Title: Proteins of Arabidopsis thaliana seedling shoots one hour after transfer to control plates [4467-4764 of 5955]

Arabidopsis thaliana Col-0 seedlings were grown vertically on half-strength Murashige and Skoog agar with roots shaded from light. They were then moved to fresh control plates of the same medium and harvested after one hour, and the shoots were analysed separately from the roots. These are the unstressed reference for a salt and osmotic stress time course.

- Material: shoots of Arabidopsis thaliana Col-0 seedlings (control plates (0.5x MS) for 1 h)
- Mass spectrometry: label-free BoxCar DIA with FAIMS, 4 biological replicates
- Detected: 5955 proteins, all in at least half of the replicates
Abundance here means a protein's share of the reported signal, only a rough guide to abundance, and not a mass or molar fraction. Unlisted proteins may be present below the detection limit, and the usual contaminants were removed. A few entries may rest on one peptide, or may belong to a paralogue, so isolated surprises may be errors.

- PLDGAMMA1 (Phospholipase D gamma 1) [Q9T053]  11 ppm
- At1g11820 (Glucan endo-1,3-beta-glucosidase 1) [O65399]  11 ppm
- CRK5 (CDPK-related kinase 5) [Q9SCS2]  11 ppm
- At5g55050 (GDSL esterase/lipase At5g55050) [Q9FIA1]  11 ppm
- At5g13770 (Pentatricopeptide repeat-containing protein At5g13770, chloroplastic) [Q66GP4]  11 ppm
- HMGB1 (High mobility group B protein 1) [O49595]  11 ppm
- B'DELTA (Serine/threonine protein phosphatase 2A 55 kDa regulatory subunit B' delta isoform) [Q9ZQY6]  11 ppm
- FTSZ2-2 (Cell division protein FtsZ homolog 2-2, chloroplastic) [Q9LXJ0]  11 ppm
- RH8 (DEAD-box ATP-dependent RNA helicase 8) [Q8RXK6]  11 ppm
- CLPB1 (Chaperone protein ClpB1) [P42730]  11 ppm
- AT3G13440 (S-adenosyl-L-methionine-dependent methyltransferases superfamily protein)  11 ppm
- TPS5 (Alpha,alpha-trehalose-phosphate synthase [UDP-forming] 5) [O23617]  11 ppm
- NAD9 (NADH dehydrogenase [ubiquinone] iron-sulfur protein 3) [Q95748]  11 ppm
- LKHA4 (Leucine aminopeptidase) [Q9FY49]  11 ppm
- At4g09520 (Cofactor-independent phosphoglycerate mutase) [AT4G09520]  11 ppm
- At1g68590 (Small ribosomal subunit protein cS23z) [Q9SX22]  11 ppm
- KAT5 (3-ketoacyl-CoA thiolase 5, peroxisomal) [Q570C8]  11 ppm
- AT3G03330 (NAD(P)-binding Rossmann-fold superfamily protein)  11 ppm
- AT4G23730 (Galactose mutarotase-like superfamily protein)  11 ppm
- CBSX6 (CBS domain-containing protein CBSX6) [Q8GZA4]  11 ppm
- WDR26 (WD repeat-containing protein 26 homolog) [Q9FNN2]  11 ppm, found in 3 of 4
- CKL8 (Casein kinase 1-like protein 8) [Q9LSX4]  11 ppm
- VCL1 (Protein VACUOLELESS1) [Q93VQ0]  11 ppm
- At4g39840 (cell wall integrity/stress response component-like protein) [AT4G39840]  11 ppm
- IMPA9 (Importin subunit alpha-9) [F4KF65]  11 ppm
- ESD4 (Ubiquitin-like-specific protease ESD4) [Q94F30]  11 ppm
- At4g33945 (ARM repeat superfamily protein) [AT4G33945]  11 ppm
- FH14 (Formin-like protein 14) [Q9C6S1]  11 ppm
- PTI13 (PTI1-like tyrosine-protein kinase 3) [B9DFG5]  11 ppm
- PFD3 (Prefoldin subunit 3) [P57741]  11 ppm
- ABCB4 (ABC transporter B family member 4) [O80725]  11 ppm
- GLN1-3 (Glutamine synthetase cytosolic isozyme 1-3) [Q9LVI8]  11 ppm
- EAF1B/EAF1A (Chromatin modification-related protein EAF1 B) [F4J7T2]  11 ppm
- At3g25805 (transmembrane protein) [AT3G25805]  11 ppm
- PUB13 (U-box domain-containing protein 13) [Q9SNC6]  11 ppm
- At1g36280 (L-Aspartase-like family protein) [AT1G36280]  11 ppm
- DEK2 (DEK domain-containing chromatin-associated protein 2) [Q84JB7]  11 ppm
- PSL4 (Glucosidase 2 subunit beta) [Q9FM96]  10 ppm
- TNO1 (Trans-Golgi network-localized SYP41-interacting protein 1) [F4I9A2]  10 ppm
- AT1G44835 (YbaK/aminoacyl-tRNA synthetase-associated domain-containing protein)  10 ppm
- AT4G01330 (Protein kinase superfamily protein)  10 ppm
- PLP3B (Thioredoxin domain-containing protein PLP3B) [Q8LCV1]  10 ppm, found in 3 of 4
- At3g58470 (nucleic acid binding / methyltransferase) [AT3G58470]  10 ppm
- MAM3 (Methylthioalkylmalate synthase 3, chloroplastic) [Q9FN52]  10 ppm, found in 3 of 4
- AT5G24810 (ABC1 family protein)  10 ppm
- PUB44 (U-box domain-containing protein 44) [Q9LM76]  10 ppm
- At5g21060 (Glyceraldehyde-3-phosphate dehydrogenase-like family protein) [AT5G21060]  10 ppm
- PRA1B6 (PRA1 family protein B6) [Q9LYQ4]  10 ppm
- AT4G37560 (Acetamidase/Formamidase family protein)  10 ppm
- CALS1 (Callose synthase 1) [Q9AUE0]  10 ppm
- AT1G52730 (Transducin/WD40 repeat-like superfamily protein)  10 ppm
- At1g33610 (Leucine-rich repeat (LRR) family protein) [AT1G33610]  10 ppm
- REIL2 (Cytoplasmic 60S subunit biogenesis factor REI1 homolog 2) [Q9ZQ18]  10 ppm
- At3g26750 (HECT-like ubiquitin-conjugating enzyme (E2)-binding protein) [AT3G26750]  10 ppm
- OTU5 (OVARIAN TUMOR DOMAIN-containing deubiquitinating enzyme 5) [Q9LYC7]  10 ppm
- AT5G62840 (Phosphoglycerate mutase family protein)  10 ppm
- AT2G39670 (Radical SAM superfamily protein)  10 ppm
- PI4KA1 (Phosphatidylinositol 4-kinase alpha 1) [Q9SXA1]  10 ppm
- EIF4B3 (Eukaryotic translation initiation factor 4B3) [Q9SZP8]  10 ppm
- At3g19120 (PIF / Ping-Pong family of plant transposase) [AT3G19120]  10 ppm
- At4g11790 (Pleckstrin homology (PH) domain superfamily protein) [AT4G11790]  10 ppm
- At4g25290 (DNA photolyase) [AT4G25290]  10 ppm
- At5g55860 (WEB family protein At5g55860) [Q9LVQ4]  10 ppm
- GLU2 (Ferredoxin-dependent glutamate synthase 2, chloroplastic) [Q9T0P4]  10 ppm
- EXPA9 (Expansin-A9) [Q9LZ99]  10 ppm
- XBAT35 (Putative E3 ubiquitin-protein ligase XBAT35) [Q4FE47]  10 ppm
- TOR (Serine/threonine-protein kinase TOR) [Q9FR53]  10 ppm
- ACX1.2 (Putative peroxisomal acyl-coenzyme A oxidase 1.2) [Q9ZQP2]  10 ppm, found in 3 of 4
- At2g35605 (SWIB/MDM2 domain superfamily protein) [AT2G35605]  10 ppm
- STA1 (Protein STABILIZED1) [Q9ZT71]  10 ppm
- AT1G73750 (alpha/beta hydrolase family protein)  10 ppm
- GRP23 (Pentatricopeptide repeat-containing protein At1g10270) [Q9SY69]  10 ppm
- FTSH3 (ATP-dependent zinc metalloprotease FTSH 3, mitochondrial) [Q84WU8]  10 ppm
- Mge2 (GrpE protein homolog 2, mitochondrial) [Q8LB47]  10 ppm
- ALY4 (THO complex subunit 4D) [Q6NQ72]  10 ppm
- At5g63100 (S-adenosyl-L-methionine-dependent methyltransferases superfamily protein) [AT5G63100]  10 ppm
- At2g20060 (Ribosomal protein L4/L1 family) [AT2G20060]  10 ppm
- ARL8C (ADP-ribosylation factor-like protein 8c) [Q8W4C8]  10 ppm
- BASS4 (Probable sodium/metabolite cotransporter BASS4, chloroplastic) [F4IZC4]  10 ppm
- ALDH22A1 (Aldehyde dehydrogenase 22A1) [Q0WSF1]  10 ppm
- LPE1 (Protein LOW PHOTOSYNTHETIC EFFICIENCY 1, chloroplastic) [Q9SNB7]  10 ppm
- BPC4 (Protein BASIC PENTACYSTEINE4) [Q8S8C6]  10 ppm
- AT4G00860.1 (monopolar spindle protein (DUF1138))  10 ppm
- AT2G35660.1 (FAD/NAD(P)-binding oxidoreductase family protein)  10 ppm
- At2g03980 (GDSL esterase/lipase At2g03980) [Q9SIF5]  10 ppm
- AT1G64385 (transmembrane protein)  10 ppm, found in 3 of 4
- AT3G47560 (alpha/beta-Hydrolases superfamily protein)  10 ppm
- PAS1 (Peptidyl-prolyl cis-trans isomerase PASTICCINO1) [Q7DMA9]  10 ppm
- HTH (Protein HOTHEAD) [Q9S746]  10 ppm
- At4g12230 (alpha/beta-Hydrolases superfamily protein) [AT4G12230]  10 ppm, found in 2 of 4
- AT5G45020 (Glutathione S-transferase family protein)  10 ppm
- VTE1 (Tocopherol cyclase, chloroplastic) [Q94FY7]  10 ppm
- RH32 (DEAD-box ATP-dependent RNA helicase 32) [Q9FFT9]  10 ppm
- At1g65010 (Putative WEB family protein At1g65010, chloroplastic) [F4I8B9]  10 ppm
- GC5 (Golgin candidate 5) [Q0WVL7]  10 ppm
- EML (Embryogenesis-like protein) [Q9M9H3]  10 ppm, found in 3 of 4
- AT1G29320 (Transducin/WD40 repeat-like superfamily protein)  10 ppm
- CRY2 (Cryptochrome-2) [Q96524]  10 ppm
- MCM2 (DNA replication licensing factor MCM2) [Q9LPD9]  10 ppm
- SAC4 (Phosphoinositide phosphatase SAC4) [Q7XZU1]  10 ppm
- NADP-ME3 (NADP-dependent malic enzyme 3) [Q9XGZ0]  10 ppm
- At3g12760 (defective in cullin neddylation protein) [AT3G12760]  9.9 ppm
- DOT2 (SART-1 family protein DOT2) [Q9LFE0]  9.9 ppm
- At5g16180 (Chloroplastic group IIA intron splicing facilitator CRS1, chloroplastic) [Q9LF10]  9.9 ppm, found in 3 of 4
- At3g12300 (cilia/flagella-associated protein) [AT3G12300]  9.9 ppm
- AT1G20225.1 (Thioredoxin superfamily protein)  9.9 ppm
- At5g01750 (Protein LURP-one-related 15) [Q9LZX1]  9.9 ppm
- ERDJ2B (DnaJ protein ERDJ2B) [F4JIN3]  9.9 ppm
- MAG5 (Protein transport protein SEC16A homolog) [Q9FGK9]  9.9 ppm
- AT5G26110 (Protein kinase superfamily protein)  9.9 ppm, found in 2 of 4
- PRS3 (Ribose-phosphate pyrophosphokinase 3, chloroplastic) [Q93Z66]  9.9 ppm, found in 3 of 4
- AT4G37190 (plasma membrane%2C autoregulation-binding site%2C misato segment II%2C myosin-like%2C tubulin/FtsZ protein)  9.9 ppm, found in 2 of 4
- At3g44190 (FAD/NAD(P)-binding oxidoreductase family protein) [AT3G44190]  9.9 ppm
- AT2G38780 (cytochrome C oxidase subunit)  9.9 ppm, found in 3 of 4
- AUG7 (AUGMIN subunit 7) [Q0WTP1]  9.9 ppm
- At2g13440 (glucose-inhibited division family A protein) [AT2G13440]  9.8 ppm
- At3g19950 (E3 ubiquitin-protein ligase RING1-like) [Q8LPN7]  9.8 ppm
- RPS9M (Small ribosomal subunit protein uS9m) [Q8L6Z4]  9.8 ppm, found in 3 of 4
- PSI3 (Protein PSK SIMULATOR 3) [P0DO24]  9.8 ppm, found in 3 of 4
- AT1G25420 (Regulator of Vps4 activity in the MVB pathway protein)  9.8 ppm
- AT1G56423 (Uncharacterized protein)  9.8 ppm
- RPS17C (Small ribosomal subunit protein eS17x) [Q9SQZ1]  9.8 ppm
- TOPP3 (Serine/threonine-protein phosphatase PP1 isozyme 3) [P48483]  9.8 ppm, found in 3 of 4
- UBP1A (Oligouridylate-binding protein 1A) [Q9SYG4]  9.8 ppm
- IRX10/IRX10L (Probable beta-1,4-xylosyltransferase IRX10) [Q9FZJ1]  9.8 ppm
- AT3G29240 (PPR containing protein (DUF179))  9.7 ppm
- CYS5 (Cysteine proteinase inhibitor 5) [Q41916]  9.7 ppm, found in 3 of 4
- TUBG1/TUBG2 (Tubulin gamma-1 chain) [P38557]  9.7 ppm
- QUA2 (Probable pectin methyltransferase QUA2) [Q9C9Q8]  9.7 ppm
- At1g72480 (Lung seven transmembrane receptor family protein) [AT1G72480]  9.7 ppm
- AT1G02360 (Chitinase family protein)  9.7 ppm, found in 3 of 4
- At4g01037 (Protein WHAT'S THIS FACTOR 1 homolog, chloroplastic) [A0MFS5]  9.7 ppm
- ADT6 (Arogenate dehydratase/prephenate dehydratase 6, chloroplastic) [Q9SGD6]  9.7 ppm
- VCR (Varicose-related protein) [Q9LTT9]  9.7 ppm, found in 3 of 4
- At3g12650 (transmembrane protein) [AT3G12650]  9.7 ppm, found in 3 of 4
- AT3G04890 (adenine phosphoribosyltransferase-like protein%2C putative (DUF2358))  9.7 ppm
- At5g17000 (Zinc-binding dehydrogenase family protein) [AT5G17000]  9.7 ppm
- PFC1 (Ribosomal RNA small subunit methyltransferase, chloroplastic) [O65090]  9.7 ppm
- AT5G55670 (RNA-binding (RRM/RBD/RNP motifs) family protein)  9.6 ppm
- CDKC-1/CDKC-2 (Cyclin-dependent kinase C-1) [Q9LFT8]  9.6 ppm
- SCPL27 (Serine carboxypeptidase-like 27) [Q9SFB5]  9.6 ppm
- At1g67360 (REF/SRPP-like protein At1g67360) [Q9FYF7]  9.6 ppm, found in 3 of 4
- At4g24090 (homer protein) [AT4G24090]  9.6 ppm
- RACK1B (Small ribosomal subunit protein RACK1y) [Q9C4Z6]  9.6 ppm
- MSI2 (WD-40 repeat-containing protein MSI2) [O22468]  9.6 ppm
- SLP1 (Shewanella-like protein phosphatase 1) [Q8L774]  9.6 ppm
- TCTP2 (Translationally controlled tumor protein 2) [Q9M9V9]  9.6 ppm, found in 3 of 4
- LRR-RLK (Probable leucine-rich repeat receptor-like serine/threonine-protein kinase At3g14840) [C0LGN2]  9.6 ppm
- AT1G63810 (nucleolar protein)  9.6 ppm
- TMK1 (Receptor protein kinase TMK1) [P43298]  9.5 ppm
- AT5G40490.1 (RNA-binding (RRM/RBD/RNP motifs) family protein)  9.5 ppm
- ELP2 (Elongator complex protein 2) [F4I1S7]  9.5 ppm, found in 3 of 4
- XI-1 (Myosin-5) [Q39160]  9.5 ppm
- At3g28040 (Probably inactive leucine-rich repeat receptor-like protein kinase At3g28040) [Q9LRT1]  9.5 ppm
- AT4G12290.1 (Copper amine oxidase family protein)  9.5 ppm
- AOC3 (Allene oxide cyclase 3, chloroplastic) [Q9LS01]  9.5 ppm
- CRWN4/BCAT5 (Protein CROWDED NUCLEI 4) [Q9FLH0]  9.5 ppm
- AT4G30310 (FGGY family of carbohydrate kinase)  9.4 ppm
- At5g14460 (Pseudouridine synthase family protein) [AT5G14460]  9.4 ppm
- PER66 (Peroxidase 66) [Q9LT91]  9.4 ppm, found in 3 of 4
- AT4G39680 (SAP domain-containing protein)  9.4 ppm
- AT5G06220 (LETM1-like protein)  9.4 ppm
- AKR4C11 (Aldo-keto reductase family 4 member C11) [Q9M338]  9.4 ppm
- At4g34480 (Glucan endo-1,3-beta-glucosidase 7) [Q9M069]  9.4 ppm, found in 3 of 4
- BGAL3 (Beta-galactosidase 3) [Q9SCV9]  9.4 ppm
- LUP1 (Lupeol synthase 1) [Q9C5M3]  9.4 ppm, found in 3 of 4
- 4CLL9 (4-coumarate--CoA ligase-like 9) [Q84P23]  9.4 ppm
- At1g51310 (tRNA (5-methylaminomethyl-2-thiouridylate)-methyltransferase) [AT1G51310]  9.4 ppm
- At1g75040 (Pathogenesis-related protein 5) [P28493]  9.4 ppm
- CYP710A2 (Cytochrome P450 710A2) [O64698]  9.4 ppm
- PVA41 (Vesicle-associated protein 4-1) [Q1ECE0]  9.3 ppm
- XRCC1 (DNA-repair protein XRCC1) [Q24JK4]  9.3 ppm, found in 3 of 4
- At4g03250 (Homeodomain-like superfamily protein) [AT4G03250]  9.3 ppm, found in 3 of 4
- SIA1 (Sialyltransferase-like protein 1) [Q8VZJ0]  9.3 ppm, found in 3 of 4
- AT5G12430.1 (Heat shock protein DnaJ with tetratricopeptide repeat-containing protein)  9.3 ppm
- VIP3 (WD repeat-containing protein VIP3) [Q9SZQ5]  9.3 ppm
- BAT1 (Brassinosteroid-related acyltransferase 1) [Q9SZ58]  9.3 ppm
- MVP1 (Inactive GDSL esterase/lipase-like protein 25) [Q7XA74]  9.3 ppm, found in 3 of 4
- RIN1 (RuvB-like protein 1) [Q9FMR9]  9.3 ppm
- FKBP65 (Peptidyl-prolyl cis-trans isomerase FKBP65) [Q9FJL3]  9.3 ppm
- CRPK1 (Cold-responsive protein kinase 1) [Q93YN1]  9.3 ppm
- PRA1D (PRA1 family protein D) [P93829]  9.3 ppm
- At5g03610 (GDSL esterase/lipase At5g03610) [Q9LZS7]  9.3 ppm
- At5g48335 (At5g48335) [AT5G48335]  9.2 ppm, found in 3 of 4
- RDM4 (RNA-directed DNA methylation 4) [Q8GYP3]  9.2 ppm
- CPSF30 (30-kDa cleavage and polyadenylation specificity factor 30) [A9LNK9]  9.2 ppm, found in 3 of 4
- CYP59 (Peptidyl-prolyl cis-trans isomerase CYP59) [Q6Q151]  9.2 ppm
- BG2 (Glucan endo-1,3-beta-glucosidase, acidic isoform) [P33157]  9.2 ppm, found in 3 of 4
- GDPD2 (Glycerophosphodiester phosphodiesterase GDPD2) [Q9FLM1]  9.2 ppm
- At1g73940 (tumor necrosis factor receptor family protein) [AT1G73940]  9.2 ppm
- AT5G11700 (ephrin type-B receptor)  9.2 ppm
- AT1G19480 (DNA glycosylase superfamily protein)  9.2 ppm
- At1g45150 (alpha-1%2C6-mannosyl-glycoprotein 2-beta-N-acetylglucosaminyltransferase) [AT1G45150]  9.2 ppm
- AT1G04130.1 (Tetratricopeptide repeat (TPR)-like superfamily protein)  9.2 ppm
- IPK2b (Inositol polyphosphate multikinase beta) [Q9FLT2]  9.2 ppm
- FATA2 (Oleoyl-acyl carrier protein thioesterase 2, chloroplastic) [Q9SV64]  9.2 ppm
- CIPK15 (CBL-interacting serine/threonine-protein kinase 15) [P92937]  9.1 ppm, found in 3 of 4
- FACE1 (CAAX prenyl protease 1 homolog) [Q8RX88]  9.1 ppm, found in 3 of 4
- AT3G15410 (Leucine-rich repeat (LRR) family protein)  9.1 ppm
- GRIP (Protein GRIP) [Q8S2T0]  9.1 ppm
- TPR4 (Topless-related protein 4) [Q27GK7]  9.1 ppm
- ABCB29 (ABC transporter B family member 29, chloroplastic) [Q9LZB8]  9.1 ppm, found in 3 of 4
- PBL1 (Probable serine/threonine-protein kinase PBL1) [Q8H186]  9.1 ppm
- AIR3 (Subtilisin-like protease SBT5.3) [Q9ZSP5]  9.1 ppm
- AT1G71750 (Hypoxanthine-guanine phosphoribosyltransferase)  9.1 ppm
- APR1 (5'-adenylylsulfate reductase 1, chloroplastic) [P92979]  9.1 ppm
- TRS130 (Trafficking protein particle complex II-specific subunit 130 homolog) [F4K0C4]  9.1 ppm
- PER68 (Peroxidase 68) [Q9LVL1]  9.1 ppm, found in 3 of 4
- At1g07830 (ribosomal protein L29 family protein) [AT1G07830]  9.1 ppm
- AT1G64430 (Pentatricopeptide repeat (PPR) superfamily protein)  9.1 ppm
- ALT3 (Acyl-acyl carrier protein thioesterase ATL3, chloroplastic) [Q8W583]  9.1 ppm
- CRP1 (Pentatricopeptide repeat-containing protein At5g42310, chloroplastic) [Q8L844]  9.1 ppm
- ENODL9 (Early nodulin-like protein 9) [Q9LJU1]  9.1 ppm, found in 3 of 4
- RICE2 (Protein RISC-INTERACTING CLEARING 3'-5' EXORIBONUCLEASE 2) [Q9FNG3]  9.1 ppm
- SRF7 (Protein STRUBBELIG-RECEPTOR FAMILY 7) [Q9LUL4]  9 ppm
- AAO1 (Indole-3-acetaldehyde oxidase) [Q7G193]  9 ppm
- TUN (UDP-glycosyltransferase TURAN) [Q8L7M0]  9 ppm
- At3g27230 (S-adenosyl-L-methionine-dependent methyltransferases superfamily protein) [AT3G27230]  9 ppm
- RECA (DNA repair protein recA homolog 1, chloroplastic) [Q39199]  9 ppm
- GNTI (Alpha-1,3-mannosyl-glycoprotein 2-beta-N-acetylglucosaminyltransferase) [Q9XGM8]  9 ppm
- CUL1 (Cullin-1) [Q94AH6]  9 ppm
- AT1G67660 (Restriction endonuclease%2C type II-like superfamily protein)  9 ppm, found in 3 of 4
- SPT6 (Transcription elongation factor SPT6 homolog) [A8MS85]  9 ppm
- FPGS2 (Folylpolyglutamate synthase) [F4J2K2]  8.9 ppm
- BRR2C (DExH-box ATP-dependent RNA helicase DExH14) [Q9FNQ1]  8.9 ppm
- At5g59540 (1-aminocyclopropane-1-carboxylate oxidase homolog 12) [Q9LTH7]  8.9 ppm
- At1g18250 (Thaumatin-like protein) [P50699]  8.9 ppm
- DTX46 (Protein DETOXIFICATION 46, chloroplastic) [Q8W4G3]  8.9 ppm
- RBG3 (Glycine-rich RNA-binding protein 3, mitochondrial) [Q9FNR1]  8.9 ppm, found in 2 of 4
- CHX17 (Cation/H(+) antiporter 17) [Q9SUQ7]  8.8 ppm, found in 3 of 4
- PAE12 (Pectin acetylesterase 12) [Q9SFF6]  8.8 ppm
- AT1G51840 (kinase-like protein)  8.8 ppm, found in 3 of 4
- At1g06900 (Nardilysin-like) [F4HNU6]  8.8 ppm
- ABCG22 (ABC transporter G family member 22) [Q93YS4]  8.8 ppm
- OTU3 (OVARIAN TUMOR DOMAIN-containing deubiquitinating enzyme 3) [Q8GYW0]  8.8 ppm
- ADK (Adenylate kinase 1, chloroplastic) [Q9ZUU1]  8.8 ppm
- AT1G09910 (Rhamnogalacturonate lyase family protein)  8.8 ppm
- PTB (Polypyrimidine tract-binding protein homolog 1) [Q9MAC5]  8.8 ppm, found in 2 of 4
- LECRK41/LECRK42/LECRK43 (L-type lectin-domain containing receptor kinase IV.1) [O80939]  8.8 ppm, found in 2 of 4
- COB (Protein COBRA) [Q94KT8]  8.8 ppm
- SMG7 (Nonsense-mediated mRNA decay factor SMG7) [A9QM73]  8.8 ppm
- At2g28490 (Vicilin-like seed storage protein At2g28490) [Q9SK09]  8.8 ppm, found in 3 of 4
- At5g63440 (UPF0235 protein At5g63440) [Q8GWQ6]  8.8 ppm
- At3g44820 (BTB/POZ domain-containing protein At3g44820) [Q9FYC8]  8.8 ppm
- NLE1 (Notchless protein homolog) [Q9FLX9]  8.8 ppm
- AT5G56850 (Uncharacterized protein)  8.7 ppm, found in 3 of 4
- At3g15710 (Peptidase S24/S26A/S26B/S26C family protein) [AT3G15710]  8.7 ppm, found in 3 of 4
- MNS1 (Mannosyl-oligosaccharide 1,2-alpha-mannosidase MNS1) [Q9C512]  8.7 ppm
- PLT3 (Probable polyol transporter 3) [Q9ZNS0]  8.7 ppm
- AT3G22290 (Endoplasmic reticulum vesicle transporter protein)  8.7 ppm
- AAP1 (Amino acid permease 1) [Q42400]  8.7 ppm
- PRMT13 (Probable histone-arginine methyltransferase 1.3) [Q84W92]  8.7 ppm
- At2g03510 (SPFH/Band 7/PHB domain-containing membrane-associated protein family) [AT2G03510]  8.7 ppm
- CRWN1 (Protein CROWDED NUCLEI 1) [F4HRT5]  8.7 ppm
- AT4G10970 (ribosome maturation factor)  8.7 ppm, found in 3 of 4
- PRMT11 (Protein arginine N-methyltransferase 1.1) [Q9SU94]  8.7 ppm
- AT5G53620 (RNA polymerase II degradation factor)  8.7 ppm
- At1g66100 (Probable thionin-2.4) [Q9C8D6]  8.6 ppm
- At2g31800 (Integrin-linked protein kinase family) [AT2G31800]  8.6 ppm
- GPAT9 (Glycerol-3-phosphate acyltransferase 9) [Q8GWG0]  8.6 ppm, found in 3 of 4
- LCMT1 (Leucine carboxyl methyltransferase 1 homolog) [Q8VY08]  8.6 ppm, found in 3 of 4
- CPL1 (RNA polymerase II C-terminal domain phosphatase-like 1) [Q5YDB6]  8.6 ppm
- GEM (GLABRA2 expression modulator) [Q8S8F8]  8.6 ppm
- AT4G10030.1 (alpha/beta-Hydrolases superfamily protein)  8.6 ppm, found in 2 of 4
- EXO70A1 (Exocyst complex component EXO70A1) [Q9LZD3]  8.6 ppm
- HDG2 (Homeobox-leucine zipper protein HDG2) [Q94C37]  8.6 ppm
- ARID3 (AT-rich interactive domain-containing protein 3) [Q940Y3]  8.6 ppm
- F3H (Naringenin,2-oxoglutarate 3-dioxygenase) [Q9S818]  8.6 ppm, found in 3 of 4
- At1g53760 (K+-H+ exchange-like protein) [AT1G53760]  8.5 ppm
- AT5G52580 (RabGAP/TBC domain-containing protein)  8.5 ppm
- ALA3 (Phospholipid-transporting ATPase 3) [Q9XIE6]  8.5 ppm
- PME51 (Probable pectinesterase/pectinesterase inhibitor 51) [Q9LXD9]  8.5 ppm, found in 3 of 4
- AT3G10840 (alpha/beta-Hydrolases superfamily protein)  8.5 ppm
- At3g04470 (Ankyrin repeat family protein) [AT3G04470]  8.5 ppm, found in 2 of 4
- TYRAAT2 (Arogenate dehydrogenase 2, chloroplastic) [Q9LMR3]  8.5 ppm
- EXPA16 (Expansin-A16) [Q9M2S9]  8.5 ppm
- rsgA (Small ribosomal subunit biogenesis GTPase RsgA 1, mitochondrial) [Q4V399]  8.5 ppm
- KAKU4 (Protein KAKU4) [Q949W6]  8.5 ppm
- AT1G73090 (WD repeat protein)  8.5 ppm
- NSN1 (Guanine nucleotide-binding protein-like NSN1) [Q9M8Z5]  8.5 ppm
- RBX1A (RING-box protein 1a) [Q940X7]  8.5 ppm, found in 2 of 4
- At1g43190 (Polypyrimidine tract-binding protein homolog 3) [Q6ICX4]  8.5 ppm
- AP3M (AP-3 complex subunit mu) [F4I562]  8.5 ppm
- RNS2 (Ribonuclease 2) [P42814]  8.5 ppm
- PRA1E (PRA1 family protein E) [Q9FRR1]  8.5 ppm
- PDIL5-1 (Protein disulfide-isomerase 5-1) [Q8GYD1]  8.4 ppm
- SBT4.1 (Subtilisin-like protease SBT4.1) [F4IG09]  8.4 ppm
- At2g46260 (BTB/POZ domain-containing protein At2g46260) [O82343]  8.4 ppm
- FPG1 (Formamidopyrimidine-DNA glycosylase) [O80358]  8.4 ppm
- AT5G59960 (K-stimulated pyrophosphate-energized sodium pump protein)  8.4 ppm
- AT4G16510 (YbaK/aminoacyl-tRNA synthetase-associated domain-containing protein)  8.4 ppm, found in 2 of 4
- At2g38480 (CASP-like protein 4B1) [Q8LE26]  8.4 ppm
- STL1 (Probable glycosyltransferase STELLO1) [O22943]  8.4 ppm
- LOX3 (Lipoxygenase 3, chloroplastic) [Q9LNR3]  8.4 ppm
- PFD1 (Prefoldin subunit 1) [Q94AF7]  8.4 ppm
- ACH2 (Acyl-CoA hydrolase 2) [F4HU51]  8.4 ppm
- AAE1 (Butanoate--CoA ligase AAE1) [F4HUK6]  8.4 ppm
- At2g32450 (Uncharacterized TPR repeat-containing protein At2g32450) [Q8S8L9]  8.3 ppm